# VCAN (Versican), Equus caballus [A0A5F5PVK6]

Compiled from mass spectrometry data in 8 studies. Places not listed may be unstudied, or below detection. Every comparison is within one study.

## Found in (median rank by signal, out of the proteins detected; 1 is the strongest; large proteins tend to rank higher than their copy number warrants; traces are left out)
dental pulp: #20 of 880 (1 study)
deep digital flexor tendon: #74 of 3900 (1 study)
superficial digital flexor tendon: #130 of 4600 (1 study)
myofibroblasts: #160 of 3200 (1 study)
common digital extensor tendon: #270 of 3800 (1 study)
left atrium: #670 of 2800 (2 studies, 400 to 940)
synovial fluid: #370 of 670 (1 study)
right atrium: #1000 of 3000 (1 study)
left ventricle: #1300 of 2700 (1 study)
endometrium: #1300 of 2000 (1 study)
articular cartilage: #1700 of 3000 (1 study)

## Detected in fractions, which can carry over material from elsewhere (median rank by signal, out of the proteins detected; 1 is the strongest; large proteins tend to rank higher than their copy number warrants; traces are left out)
myofibroblasts, culture medium: #5 of 610 (1 study)
co-culture, culture medium: #18 of 600 (1 study)
endometrial mesenchymal stem cells, culture medium: #27 of 230 (1 study)

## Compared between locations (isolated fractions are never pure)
Equus caballus; deep digital flexor tendon vs common digital extensor tendon: 4.9× higher (n=19)
Equus caballus; superficial digital flexor tendon vs common digital extensor tendon: 2.3× higher (n=19)